## krs1 (Lysine--tRNA ligase, cytoplasmic), Schizosaccharomyces pombe [Q9UUE6]

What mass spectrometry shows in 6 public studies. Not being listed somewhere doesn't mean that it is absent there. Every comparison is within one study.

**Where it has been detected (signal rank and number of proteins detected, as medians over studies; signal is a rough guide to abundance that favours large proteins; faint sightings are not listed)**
• cultured cells; #110 of 1800 (4 studies, 54 to 190)

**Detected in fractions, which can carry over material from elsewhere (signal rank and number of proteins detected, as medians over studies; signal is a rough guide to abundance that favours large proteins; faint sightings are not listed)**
• cultured cells, culture medium; #160 of 2800 (1 study)

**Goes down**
• phosphate-free medium for 8 h vs before starvation — Schizosaccharomyces pombe whole-cell lysates — 1.6x
• phosphate-free medium for 12 h vs before starvation — Schizosaccharomyces pombe whole-cell lysates — 2x
• phosphate-free medium for 24 h vs before starvation — Schizosaccharomyces pombe whole-cell lysates — 2.8x